Title: pycA (Pyruvate carboxylase subunit A) in Methanococcus maripaludis

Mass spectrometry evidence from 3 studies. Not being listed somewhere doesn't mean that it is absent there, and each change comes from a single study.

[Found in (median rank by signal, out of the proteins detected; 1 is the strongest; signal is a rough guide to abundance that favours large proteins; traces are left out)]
- cultured cells — rank 320 of 730 (3 studies, 280 to 330)
- cultured cells (Methanococcus maripaludis with Desulfovibrio vulgaris) — rank 760 of 3000 (1 study)

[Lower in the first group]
- syntrophic coculture of Methanococcus maripaludis and Desulfovibrio vulgaris; HR2 coculture sample 300 vs ancestral coculture: 1.7× (n=5)
- syntrophic coculture of Methanococcus maripaludis and Desulfovibrio vulgaris; HR2 coculture sample 1000 vs ancestral coculture: 1.5× (n=5)